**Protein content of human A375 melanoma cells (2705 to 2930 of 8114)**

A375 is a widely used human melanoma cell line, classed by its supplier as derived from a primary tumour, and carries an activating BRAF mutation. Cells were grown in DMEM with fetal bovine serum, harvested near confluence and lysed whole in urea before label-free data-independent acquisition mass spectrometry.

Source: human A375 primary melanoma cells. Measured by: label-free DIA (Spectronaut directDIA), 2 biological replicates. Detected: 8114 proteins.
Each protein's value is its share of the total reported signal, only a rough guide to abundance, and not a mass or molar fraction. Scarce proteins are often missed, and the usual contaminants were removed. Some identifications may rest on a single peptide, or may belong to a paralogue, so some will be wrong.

• ERGIC1 (Endoplasmic reticulum-Golgi intermediate compartment protein 1) [52 ppm]
• FAM136A (Protein FAM136A) [52 ppm]
• CRAT (Carnitine O-acetyltransferase) [52 ppm]
• ERLIN1 (Erlin-1) [52 ppm]
• ISCU (Iron-sulfur cluster assembly enzyme ISCU) [52 ppm]
• TUBGCP3 (Gamma-tubulin complex component 3) [52 ppm]
• VAMP5 (Vesicle-associated membrane protein 5) [52 ppm]
• TUBGCP2 (Gamma-tubulin complex component 2) [52 ppm]
• CWC27 (Spliceosome-associated protein CWC27 homolog) [52 ppm]
• MRGBP (MRG/MORF4L-binding protein) [52 ppm]
• SMAP2 (Stromal membrane-associated protein 2) [52 ppm]
• CD70 (CD70 antigen) [52 ppm]
• PTGR2 (Prostaglandin reductase 2) [52 ppm]
• NPC2 (NPC intracellular cholesterol transporter 2) [52 ppm]
• CD81 (CD81 antigen) [52 ppm]
• PSMB11 (Proteasome subunit beta type-11) [52 ppm]
• TPMT (Thiopurine S-methyltransferase) [52 ppm]
• PPIL3 (Peptidyl-prolyl cis-trans isomerase-like 3) [52 ppm]
• C9orf78 (Splicing factor C9orf78) [52 ppm]
• CORO7 (Coronin-7) [52 ppm]
• TBC1D4 (TBC1 domain family member 4) [52 ppm]
• RHOG (Rho-related GTP-binding protein RhoG) [52 ppm]
• VAT1L (Synaptic vesicle membrane protein VAT-1 homolog-like) [52 ppm]
• GTF2A1 (Transcription initiation factor IIA subunit 1) [52 ppm]
• STAG2 (Cohesin subunit SA-2) [52 ppm]
• CAV1 (Caveolin-1) [52 ppm]
• RNASEH2C (Ribonuclease H2 subunit C) [52 ppm]
• CCDC25 (Coiled-coil domain-containing protein 25) [52 ppm]
• RNF214 (RING finger protein 214) [52 ppm]
• CNOT3 (CCR4-NOT transcription complex subunit 3) [52 ppm]
• DNAJB6 (DnaJ homolog subfamily B member 6) [52 ppm]
• CTR9 (RNA polymerase-associated protein CTR9 homolog) [51 ppm]
• DHRS4 (Dehydrogenase/reductase SDR family member 4) [51 ppm]
• MOV10 (Helicase MOV-10) [51 ppm]
• CD47 (Leukocyte surface antigen CD47) [51 ppm]
• MRRF (Ribosome-recycling factor, mitochondrial) [51 ppm]
• DCTN5 (Dynactin subunit 5) [51 ppm]
• GALNT12 (Polypeptide N-acetylgalactosaminyltransferase 12) [51 ppm]
• DUSP23 (Dual specificity protein phosphatase 23) [51 ppm]
• ESF1 (ESF1 homolog) [51 ppm]
• TRPV4 (Transient receptor potential cation channel subfamily V member 4) [51 ppm]
• SPCS2 (Signal peptidase complex subunit 2) [51 ppm]
• PLCG1 (1-phosphatidylinositol 4,5-bisphosphate phosphodiesterase gamma-1) [51 ppm]
• TRIOBP (TRIO and F-actin-binding protein) [51 ppm]
• MRPS24 (Small ribosomal subunit protein uS3m) [51 ppm]
• PPP2R5E (Serine/threonine-protein phosphatase 2A 56 kDa regulatory subunit epsilon isoform) [51 ppm]
• DPP9 (Dipeptidyl peptidase 9) [51 ppm]
• SH3PXD2B (SH3 and PX domain-containing protein 2B) [51 ppm]
• COQ8A (Atypical kinase COQ8A, mitochondrial) [51 ppm]
• COX20 (Cytochrome c oxidase assembly protein COX20, mitochondrial) [51 ppm]
• NOB1 (RNA-binding protein NOB1) [51 ppm]
• POLR1F (DNA-directed RNA polymerase I subunit RPA43) [51 ppm]
• MRPS15 (Small ribosomal subunit protein uS15m) [51 ppm]
• XYLB (Xylulose kinase) [51 ppm]
• CHID1 (Chitinase domain-containing protein 1) [51 ppm]
• SH3GLB2 (Endophilin-B2) [51 ppm]
• RPRD1A (Regulation of nuclear pre-mRNA domain-containing protein 1A) [51 ppm]
• FBXO7 (F-box only protein 7) [51 ppm]
• TSSC4 (U5 small nuclear ribonucleoprotein TSSC4) [51 ppm]
• MFSD12 (Major facilitator superfamily domain-containing protein 12) [51 ppm]
• YY1 (Transcriptional repressor protein YY1) [51 ppm]
• RNASEH2A (Ribonuclease H2 subunit A) [50 ppm]
• POLD1 (DNA polymerase delta catalytic subunit) [50 ppm]
• RFX5 (DNA-binding protein RFX5) [50 ppm]
• JAGN1 (Protein jagunal homolog 1) [50 ppm]
• CRTC1 (CREB-regulated transcription coactivator 1) [50 ppm]
• ERLIN2 (Erlin-2) [50 ppm]
• GORASP2 (Golgi reassembly-stacking protein 2) [50 ppm]
• USP24 (Ubiquitin carboxyl-terminal hydrolase 24) [50 ppm]
• GOLM1 (Golgi membrane protein 1) [50 ppm]
• CETN2 (Centrin-2) [50 ppm]
• NMD3 (60S ribosomal export protein NMD3) [50 ppm]
• DUS3L (tRNA-dihydrouridine(47) synthase [NAD(P)(+)]-like) [50 ppm]
• ACSBG1 (Long-chain-fatty-acid--CoA ligase ACSBG1) [50 ppm]
• UBR5 (E3 ubiquitin-protein ligase UBR5) [50 ppm]
• FKBP5 (Peptidyl-prolyl cis-trans isomerase FKBP5) [50 ppm]
• COPS7B (COP9 signalosome complex subunit 7b) [50 ppm]
• PWP1 (Periodic tryptophan protein 1 homolog) [50 ppm]
• URM1 (Ubiquitin-related modifier 1) [50 ppm]
• PHAX (Phosphorylated adapter RNA export protein) [50 ppm]
• WRNIP1 (ATPase WRNIP1) [50 ppm]
• SEC24B (Protein transport protein Sec24B) [50 ppm]
• MTX3 (Metaxin-3) [50 ppm]
• NMI (N-myc-interactor) [50 ppm]
• C11orf54 (Ester hydrolase C11orf54) [50 ppm]
• NOP14 (Nucleolar protein 14) [50 ppm]
• SMARCA2 (SWI/SNF-related matrix-associated actin-dependent regulator of chromatin subfamily A member 2) [50 ppm]
• DHX57 (Putative ATP-dependent RNA helicase DHX57) [50 ppm]
• PLS1 (Plastin-1) [50 ppm]
• RPS19BP1 (Active regulator of SIRT1) [49 ppm]
• RAB35 (Ras-related protein Rab-35) [49 ppm]
• HOOK3 (Protein Hook homolog 3) [49 ppm]
• SDSL (Serine dehydratase-like) [49 ppm]
• NUCB2 (Nucleobindin-2) [49 ppm]
• ROMO1 (Reactive oxygen species modulator 1) [49 ppm]
• RSRC2 (Arginine/serine-rich coiled-coil protein 2) [49 ppm]
• CDK11B (Cyclin-dependent kinase 11B) [49 ppm]
• MRPS30 (Large ribosomal subunit protein mL65) [49 ppm]
• ATP6V1G2 (V-type proton ATPase subunit G 2) [49 ppm]
• SYTL5 (Synaptotagmin-like protein 5) [49 ppm]
• UFSP2 (Ufm1-specific protease 2) [49 ppm]
• ACTR10 (Actin-related protein 10) [49 ppm]
• ZC3H13 (Zinc finger CCCH domain-containing protein 13) [49 ppm]
• TSEN15 (tRNA-splicing endonuclease subunit Sen15) [49 ppm]
• IFI35 (Interferon-induced 35 kDa protein) [49 ppm]
• YIPF6 (Protein YIPF6) [49 ppm]
• RPAP1 (RNA polymerase II-associated protein 1) [49 ppm]
• ZC3H18 (Zinc finger CCCH domain-containing protein 18) [49 ppm]
• VPS26B (Vacuolar protein sorting-associated protein 26B) [49 ppm]
• GAMT (Guanidinoacetate N-methyltransferase) [49 ppm]
• PDXDC1 (Pyridoxal-dependent decarboxylase domain-containing protein 1) [49 ppm]
• DRG2 (Developmentally-regulated GTP-binding protein 2) [49 ppm]
• LLGL1 (Lethal(2) giant larvae protein homolog 1) [49 ppm]
• DLGAP4 (Disks large-associated protein 4) [49 ppm]
• STX7 (Syntaxin-7) [49 ppm]
• THG1L (Probable tRNA(His) guanylyltransferase) [49 ppm]
• ALDH4A1 (Delta-1-pyrroline-5-carboxylate dehydrogenase, mitochondrial) [49 ppm]
• HOMER3 (Homer protein homolog 3) [49 ppm]
• MRPL3 (Large ribosomal subunit protein uL3m) [48 ppm]
• GSPT2 (Eukaryotic peptide chain release factor GTP-binding subunit ERF3B) [48 ppm]
• PPP4R3A (Serine/threonine-protein phosphatase 4 regulatory subunit 3A) [48 ppm]
• ZMPSTE24 (CAAX prenyl protease 1 homolog) [48 ppm]
• MRPL14 (Large ribosomal subunit protein uL14m) [48 ppm]
• PPIG (Peptidyl-prolyl cis-trans isomerase G) [48 ppm]
• MCFD2 (Multiple coagulation factor deficiency protein 2) [48 ppm]
• ARL8B (ADP-ribosylation factor-like protein 8B) [48 ppm]
• BMS1 (Ribosome biogenesis protein BMS1 homolog) [48 ppm]
• DCAF7 (DDB1- and CUL4-associated factor 7) [48 ppm]
• EEF2K (Eukaryotic elongation factor 2 kinase) [48 ppm]
• GNAQ (Guanine nucleotide-binding protein G(q) subunit alpha) [48 ppm]
• POU2F1 (POU domain, class 2, transcription factor 1) [48 ppm]
• PAXX (Protein PAXX) [48 ppm]
• NT5E (5'-nucleotidase) [48 ppm]
• PCYT2 (Ethanolamine-phosphate cytidylyltransferase) [48 ppm]
• POLE3 (DNA polymerase epsilon subunit 3) [48 ppm]
• PRKAA1 (5'-AMP-activated protein kinase catalytic subunit alpha-1) [48 ppm]
• PRMT3 (Protein arginine N-methyltransferase 3) [48 ppm]
• POFUT1 (GDP-fucose protein O-fucosyltransferase 1) [48 ppm]
• ALG11 (GDP-Man:Man(3)GlcNAc(2)-PP-Dol alpha-1,2-mannosyltransferase) [48 ppm]
• ARMC1 (Armadillo repeat-containing protein 1) [48 ppm]
• CHAF1A (Chromatin assembly factor 1 subunit A) [48 ppm]
• RAB18 (Ras-related protein Rab-18) [48 ppm]
• TUBA8 (Tubulin alpha-8 chain) [48 ppm]
• DCAF13 (DDB1- and CUL4-associated factor 13) [48 ppm]
• MIPEP (Mitochondrial intermediate peptidase) [48 ppm]
• PAWR (PRKC apoptosis WT1 regulator protein) [48 ppm]
• ATP6V1F (V-type proton ATPase subunit F) [48 ppm]
• MRPL9 (Large ribosomal subunit protein bL9m) [48 ppm]
• PDLIM3 (PDZ and LIM domain protein 3) [48 ppm]
• NKAP (NF-kappa-B-activating protein) [48 ppm]
• GTSF1 (Gametocyte-specific factor 1) [48 ppm]
• CA5B (Carbonic anhydrase 5B, mitochondrial) [48 ppm]
• ATP6V0A1 (V-type proton ATPase 116 kDa subunit a 1) [48 ppm]
• PUM1 (Pumilio homolog 1) [48 ppm]
• MRPL54 (Large ribosomal subunit protein mL54) [47 ppm]
• DOCK5 (Dedicator of cytokinesis protein 5) [47 ppm]
• NAPG (Gamma-soluble NSF attachment protein) [47 ppm]
• MGST1 (Microsomal glutathione S-transferase 1) [47 ppm]
• PPT1 (Palmitoyl-protein thioesterase 1) [47 ppm]
• WASH3P/WASH2P (Putative WAS protein family homolog 3) [47 ppm]
• DIP2B (Disco-interacting protein 2 homolog B) [47 ppm]
• USP15 (Ubiquitin carboxyl-terminal hydrolase 15) [47 ppm]
• ADA (Adenosine deaminase) [47 ppm]
• FBXL17 (F-box/LRR-repeat protein 17) [47 ppm]
• ZMYND8 (MYND-type zinc finger-containing chromatin reader ZMYND8) [47 ppm]
• ZNHIT2 (Zinc finger HIT domain-containing protein 2) [47 ppm]
• RNF2 (E3 ubiquitin-protein ligase RING2) [47 ppm]
• CDIPT (CDP-diacylglycerol--inositol 3-phosphatidyltransferase) [47 ppm]
• ARL2BP (ADP-ribosylation factor-like protein 2-binding protein) [47 ppm]
• POLR2G (DNA-directed RNA polymerase II subunit RPB7) [47 ppm]
• NBN (Nibrin) [47 ppm]
• ARFGAP2 (ADP-ribosylation factor GTPase-activating protein 2) [47 ppm]
• VPS16 (Vacuolar protein sorting-associated protein 16 homolog) [47 ppm]
• C12orf57 (Protein C10) [47 ppm]
• NIPSNAP3A (Protein NipSnap homolog 3A) [47 ppm]
• NF1 (Neurofibromin) [47 ppm]
• DDX50 (ATP-dependent RNA helicase DDX50) [47 ppm]
• PCCB (Propionyl-CoA carboxylase beta chain, mitochondrial) [47 ppm]
• WDR70 (WD repeat-containing protein 70) [47 ppm]
• SCAMP4 (Secretory carrier-associated membrane protein 4) [47 ppm]
• Q6ZSR9 (Uncharacterized protein FLJ45252) [47 ppm]
• TRIP6 (Thyroid receptor-interacting protein 6) [47 ppm]
• ELAC2 (Zinc phosphodiesterase ELAC protein 2) [47 ppm]
• NME2P1 (Putative nucleoside diphosphate kinase) [47 ppm]
• DMAC1 (Distal membrane-arm assembly complex protein 1) [47 ppm]
• MFAP1 (Microfibrillar-associated protein 1) [47 ppm]
• ERI3 (ERI1 exoribonuclease 3) [47 ppm]
• TBC1D13 (TBC1 domain family member 13) [47 ppm]
• PIK3R4 (Phosphoinositide 3-kinase regulatory subunit 4) [46 ppm]
• OAS3 (2'-5'-oligoadenylate synthase 3) [46 ppm]
• PTRHD1 (Putative peptidyl-tRNA hydrolase PTRHD1) [46 ppm]
• PRRC1 (Protein PRRC1) [46 ppm]
• KDM3B (Lysine-specific demethylase 3B) [46 ppm]
• REXO4 (RNA exonuclease 4) [46 ppm]
• INTS14 (Integrator complex subunit 14) [46 ppm]
• MT-CYB (Cytochrome b) [46 ppm]
• HSF1 (Heat shock factor protein 1) [46 ppm]
• POLR3A (DNA-directed RNA polymerase III subunit RPC1) [46 ppm]
• ARMC6 (Armadillo repeat-containing protein 6) [46 ppm]
• GTF3C2 (General transcription factor 3C polypeptide 2) [46 ppm]
• SSU72 (RNA polymerase II subunit A C-terminal domain phosphatase SSU72) [46 ppm]
• ZFPL1 (Zinc finger protein-like 1) [46 ppm]
• YIPF4 (Protein YIPF4) [46 ppm]
• ARL6IP1 (ADP-ribosylation factor-like protein 6-interacting protein 1) [46 ppm]
• CTSK (Cathepsin K) [46 ppm]
• SPAG7 (Sperm-associated antigen 7) [46 ppm]
• CHMP1B (Charged multivesicular body protein 1b) [46 ppm]
• DIDO1 (Death-inducer obliterator 1) [46 ppm]
• PPP1R18 (Phostensin) [46 ppm]
• MED17 (Mediator of RNA polymerase II transcription subunit 17) [46 ppm]
• SELENOH (Selenoprotein H) [46 ppm]
• SNAP23 (Synaptosomal-associated protein 23) [46 ppm]
• NFS1 (Cysteine desulfurase) [46 ppm]
• DNAJC13 (DnaJ homolog subfamily C member 13) [46 ppm]
• RRAGC (Ras-related GTP-binding protein C) [46 ppm]
• PRPF3 (U4/U6 small nuclear ribonucleoprotein Prp3) [46 ppm]
• PRPF38B (Pre-mRNA-splicing factor 38B) [46 ppm]
• TSPAN3 (Tetraspanin-3) [46 ppm]
• MAPK14 (Mitogen-activated protein kinase 14) [46 ppm]
• TMED2 (Transmembrane emp24 domain-containing protein 2) [46 ppm]
• PSMG2 (Proteasome assembly chaperone 2) [46 ppm]
• BCKDHA (2-oxoisovalerate dehydrogenase subunit alpha, mitochondrial) [46 ppm]
• FOSL1 (Fos-related antigen 1) [46 ppm]
• VPS53 (Vacuolar protein sorting-associated protein 53 homolog) [46 ppm]
• ANK2 (Ankyrin-2) [46 ppm]
• TTC12 (Tetratricopeptide repeat protein 12) [45 ppm]